**Myh4 – Myosin-4, Mus musculus [Q5SX39]**

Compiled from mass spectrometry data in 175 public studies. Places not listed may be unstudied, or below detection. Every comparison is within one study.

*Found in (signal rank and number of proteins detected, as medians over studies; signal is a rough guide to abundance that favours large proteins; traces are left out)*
triceps brachii muscle	#1 of 2000 (1 study)
extensor digitorum longus muscle	#2 of 3400 (2 studies, 1 to 2)
muscle	#2 of 3500 (3 studies, 1 to 2)
quadriceps muscle	#2 of 3100 (3 studies, 2 to 10)
gastrocnemius muscle	#2 of 2300 (8 studies, middle half 2 to 3)
tibialis anterior muscle	#3 of 1900 (4 studies, 1 to 5)
diaphragm	#6 of 6100 (1 study)
skeletal muscle	#7 of 3000 (18 studies, middle half 3 to 37)
rectus femoris muscle	#8 of 2700 (1 study)
skeletal muscle fibers	#10 of 1500 (3 studies, 3 to 27)
AML cells	#61 of 5600 (1 study)
lung neutrophils	#54 of 3800 (1 study)
soleus muscle	#54 of 2700 (7 studies, 10 to 110)
lineage-negative bone marrow cells	#100 of 4000 (1 study)
pelvis	#140 of 6100 (1 study)
tendon	#87 of 2300 (3 studies, 57 to 94)
right atrium	#140 of 5500 (1 study)
peritoneal mast cells	#140 of 4700 (1 study)
skin	#110 of 2600 (3 studies, 20 to 350)
intestine	#170 of 6000 (2 studies, 80 to 250)
heart infarct border zone	#120 of 2900 (1 study)
left atrium	#160 of 5500 (1 study)
peripheral nerve	#130 of 2900 (1 study)
heart left ventricle	#130 of 2900 (3 studies, 52 to 370)
muscle-tendon junction	#190 of 3400 (1 study)
muscle stem cells	#250 of 5900 (2 studies, 19 to 480)
forearm bone	#270 of 6400 (1 study)
colon (Mus musculus with Citrobacter rodentium)	#240 of 4700 (1 study)
left ventricle	#210 of 3700 (4 studies, 93 to 1000)
bone marrow pro/pre-B cells	#250 of 4200 (1 study)
cardiomyocytes	#150 of 1300 (3 studies, 110 to 2400)
sciatic nerve	#360 of 6400 (5 studies, 49 to 1900)
muscle satellite cells	#240 of 2700 (1 study)
ear dermis	#210 of 2000 (1 study)
C2C12 myotubes	#290 of 3800 (3 studies, 120 to 1100)
neuroblastoma tumor	#450 of 8200 (2 studies, 110 to 790)
sublingual gland	#330 of 3900 (1 study)
aorta	#280 of 2500 (2 studies, 82 to 480)
brown adipose tissue	#380 of 4700 (7 studies, 110 to 2500)
heart	#330 of 3400 (19 studies, middle half 130 to 680)
preMegE bone marrow progenitors	#420 of 4200 (1 study)
LSK hematopoietic stem and progenitor cells	#260 of 1500 (1 study)
glomerulus	#600 of 6300 (3 studies, 450 to 2800)
pancreatic ductal adenocarcinoma xenograft (Homo sapiens with Mus musculus)	#420 of 2800 (1 study)
submandibular gland	#550 of 3900 (1 study)
preCFU-E bone marrow progenitors	#720 of 4400 (1 study)
right ventricle	#670 of 3600 (2 studies, 160 to 1200)
feces	#360 of 990 (1 study)
prostate	#630 of 3100 (2 studies, 79 to 1200)
femur	#720 of 3700 (2 studies, 700 to 730)
adipose tissue	#970 of 6500 (1 study)
urine	#480 of 1200 (2 studies, 190 to 770)
subcutaneous white adipose tissue	#1200 of 6100 (3 studies, 480 to 1300)
bone marrow inflammatory monocytes	#1200 of 6700 (1 study)
B cells	#1300 of 6000 (1 study)
hepatoma cells	#1700 of 8600 (1 study)
forepaw	#1200 of 3500 (1 study)
cochlea	#720 of 1300 (1 study)
thoracic aorta	#1800 of 7900 (1 study)
lung	#1900 of 7000 (5 studies, 140 to 2900)
back skin	#1400 of 3600 (1 study)
bone marrow neutrophils	#1200 of 2500 (2 studies, 500 to 1800)
mammary xenograft tumor (Homo sapiens with Mus musculus)	#2200 of 8100 (1 study)
cortical GFP-negative cells	#1600 of 3900 (2 studies, 1100 to 2100)
spinal cord	#1500 of 2600 (4 studies, 450 to 3900)
frontal cortex	#1900 of 4200 (1 study)
CD8+ T cells	#2700 of 7100 (3 studies, 170 to 3700)
large intestine	#2900 of 7300 (1 study)
neural retina	#2500 of 5300 (1 study)
stomach	#3000 of 7100 (1 study)
visceral adipose tissue	#2800 of 6400 (2 studies, 690 to 5000)
dorsal root ganglion	#3200 of 7600 (2 studies, 52 to 6400)
brain endothelial cells	#3200 of 7200 (1 study)
kidney	#3900 of 8200 (2 studies, 3700 to 4000)
hypothalamus	#3600 of 6300 (1 study)
microglia	#4300 of 8500 (2 studies, 2600 to 6000)
subcutaneous adipose tissue	#4700 of 8700 (1 study)
cytotoxic T cells	#4400 of 6600 (1 study)

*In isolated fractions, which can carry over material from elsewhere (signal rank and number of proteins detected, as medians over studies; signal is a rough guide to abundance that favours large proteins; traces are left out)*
skeletal muscle, insoluble fraction	#1 of 1800 (1 study)
skeletal muscle, myofibrillar fraction	#1 of 1100 (1 study)
triceps brachii muscle, soluble fraction	#1 of 720 (1 study)
skeletal muscle, integral membranes	#3 of 1100 (1 study)
triceps brachii muscle, myofibrillar fraction	#2 of 460 (1 study)
skeletal muscle, soluble fraction	#30 of 3100 (1 study)
skeletal muscle, mitochondria	#73 of 1000 (1 study)
heart, integral membranes	#77 of 1100 (1 study)
skeletal muscle, cytosol	#120 of 1500 (1 study)
bone marrow c-Kit+ cells, culture medium	#100 of 1000 (1 study)
feces, extracellular proteins (Mus musculus with microbial community)	#70 of 370 (1 study)
prostate dorsolateral lobe, extracellular matrix	#160 of 1200 (1 study)
lung, nuclear extract	#430 of 7400 (1 study)
gastrocnemius muscle, soluble fraction	#370 of 4300 (1 study)
heart, membranes	#490 of 4900 (1 study)
blood plasma, extracellular vesicles	#320 of 1500 (1 study)
urinary bladder, integral membranes	#440 of 1800 (1 study)
bone marrow, cytoplasm	#910 of 7300 (1 study)
bone marrow, membranes	#1000 of 8500 (1 study)

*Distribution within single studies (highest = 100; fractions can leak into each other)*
skeletal muscle 100, heart 5, kidney 4, liver 4, down to cerebellum 4
skeletal muscle 100, heart 24, bone marrow 1, lung 1, down to brain 1

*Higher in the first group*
tibia surgery (24 h) vs saline control — extracellular vesicles isolated from serum of adult male C57BL/6 mice — 2.1x (n=5)
Bud23 knockout (Mck-Cre) vs Cre-negative littermate control — hearts of 26-day-old Bud23 fl/fl mice — quantified only in Bud23 knockout (n=3)
Alpk3 W1538X mutant (control AAV9) vs wild type — hearts of adult C57BL/6J mice — 2.8x (n=5)
young plasma sEV injection vs PBS injection — kidney of 21-month-old male C57BL/6J mice — 1.4x (n=4)
4 weeks vs 1 week of age — kidney of C57BL/6J mice — 3.3x (n=10)

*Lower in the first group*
activated vs naive — primary B cells from mouse lymph nodes — 2.8x (n=3)
anti-CD40 (40 h) vs naive — B cells purified from lymph nodes of adult C57BL/6 mice — 4x (n=3)
anti-CD40 + IL-4 (40 h) vs naive — B cells purified from lymph nodes of adult C57BL/6 mice — 5.5x (n=3)
anti-IgM (40 h) vs naive — B cells purified from lymph nodes of adult C57BL/6 mice — 7.4x (n=3)
anti-IgM + anti-CD40 (40 h) vs naive — B cells purified from lymph nodes of adult C57BL/6 mice — 8.5x (n=3); this study has 2 more such comparisons
T-cadherin siRNA vs control siRNA — C2C12 mouse myotubes — 2.8x (n=4)
neonatal vs normal-hearing adult — cochleae of male BALB/c mice vs cochleae of adult male BALB/c mice — quantified only in Normal adult (n=3)
COX10 knockout vs wild type — gastrocnemius muscle of adult male mice — 3.1x (n=3)
heterozygous Chchd10 mutant knock-in vs wild type — heart tissue of mice — 2.3x (n=4)
cardiac-specific Cox10 knockout vs wild type — heart of young mice — 1.6x (n=5)
imiquimod with vehicle gel vs vehicle gel only — back skin of adult mice — 1.9x (n=6)
hypergravity (3 g) vs normal gravity (1 g) — soleus muscle of adult male C57BL/6J mice — 1.8x (n=5)

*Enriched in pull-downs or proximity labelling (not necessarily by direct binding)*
Biotin-pd7SK pull-down vs scrambled Biotin-scr control — streptavidin pull-downs with biotinylated RNA oligonucleotides from lysate of mouse NSC-34 cells — 16x (n=3)

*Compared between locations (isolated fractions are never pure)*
GFP-positive interneurons vs GFP-negative cells, both from sham mice — Mus musculus — 2x higher (n=6)
GFP-positive interneurons vs GFP-negative cells, both sham — Mus musculus — 1.9x higher (n=6)
heart vs skeletal muscle — Mus musculus — 18x lower (n=4)
kidney vs brain — Mus musculus — 1.7x lower (n=2)
sorted mast cells vs total peritoneal exudate cells — Mus musculus — 1.8x lower (n=6)
type IIa vs type I fibers — myosin-heavy-chain-immunolabeled, laser-microdissected skeletal muscle fibers from soleus and tibialis anterior of wild-type mice — 1.7x higher (n=13)
type IIb vs type I fibers — myosin-heavy-chain-immunolabeled, laser-microdissected skeletal muscle fibers from soleus and tibialis anterior of wild-type mice — 5.2x higher (n=15)
type IIx vs type IIb fibers — myosin-heavy-chain-immunolabeled, laser-microdissected skeletal muscle fibers from soleus and tibialis anterior of wild-type mice — 3x lower (n=13)

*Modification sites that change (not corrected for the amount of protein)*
K1001 ubiquitylation (GlyGly on lysine) (Q5SX39): MuRF1 overexpression vs empty vector control — tibialis anterior muscle of adult C57BL/6 mice electroporated with plasmid — 1.9x higher (n=4)
K1110 ubiquitylation (GlyGly on lysine) (Q5SX39): MuRF1 overexpression vs empty vector control — tibialis anterior muscle of adult C57BL/6 mice electroporated with plasmid — 1.7x higher (n=4)
K1476 ubiquitylation (GlyGly on lysine) (Q5SX39): MuRF1 overexpression vs empty vector control — tibialis anterior muscle of adult C57BL/6 mice electroporated with plasmid — 1.7x higher (n=4)
K639 ubiquitylation (GlyGly on lysine) (Q5SX39): MuRF1 overexpression vs empty vector control — tibialis anterior muscle of adult C57BL/6 mice electroporated with plasmid — 1.8x lower (n=4)
K661 ubiquitylation (GlyGly on lysine) (Q5SX39): MuRF1 overexpression vs empty vector control — tibialis anterior muscle of adult C57BL/6 mice electroporated with plasmid — 1.8x lower (n=4)
K723 ubiquitylation (GlyGly on lysine) (Q5SX39): MuRF1 overexpression vs empty vector control — tibialis anterior muscle of adult C57BL/6 mice electroporated with plasmid — 2.2x lower (n=4)
K73 ubiquitylation (GlyGly on lysine) (Q5SX39): MuRF1 overexpression vs empty vector control — tibialis anterior muscle of adult C57BL/6 mice electroporated with plasmid — 1.5x lower (n=4)
K869 ubiquitylation (GlyGly on lysine) (Q5SX39): MuRF1 overexpression vs empty vector control — tibialis anterior muscle of adult C57BL/6 mice electroporated with plasmid — 2.3x higher (n=4)
K916 ubiquitylation (GlyGly on lysine) (Q5SX39): MuRF1 overexpression vs empty vector control — tibialis anterior muscle of adult C57BL/6 mice electroporated with plasmid — 1.8x higher (n=4)
K924 ubiquitylation (GlyGly on lysine) (Q5SX39): MuRF1 overexpression vs empty vector control — tibialis anterior muscle of adult C57BL/6 mice electroporated with plasmid — 2.6x higher (n=4)
K946 ubiquitylation (GlyGly on lysine) (Q5SX39): MuRF1 overexpression vs empty vector control — tibialis anterior muscle of adult C57BL/6 mice electroporated with plasmid — 2.2x higher (n=4)